Protein DPCD (Dmel\CG13901), Drosophila melanogaster

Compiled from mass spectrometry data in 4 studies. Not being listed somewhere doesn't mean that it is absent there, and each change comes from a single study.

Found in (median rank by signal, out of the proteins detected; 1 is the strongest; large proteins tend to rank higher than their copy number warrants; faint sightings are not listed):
- testis [#600 of 5700 (1 study)]
- S2R+ cells [#1700 of 4200 (1 study)]

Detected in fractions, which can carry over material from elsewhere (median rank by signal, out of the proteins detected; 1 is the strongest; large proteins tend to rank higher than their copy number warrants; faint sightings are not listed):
- L2-4 cells, cytoplasm [#600 of 3300 (1 study)]
- L2-4 cells, soluble nuclear extract [#1000 of 3800 (1 study)]

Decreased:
- CG13901 RNAi knockdown vs control RNAi line, in testes of adult male Drosophila melanogaster expressing RNAi in the germline (Bam-Gal4): 1000-fold (n=4)

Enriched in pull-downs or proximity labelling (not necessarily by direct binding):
- cytosolic V5-TurboID vs lacZ without TurboID, in NeutrAvidin pull-downs of biotinylated proteins from fat body of Drosophila melanogaster larvae 6 h after wing imaginal disc ablation: quantified only in cytosolic V5-TurboID (n=3)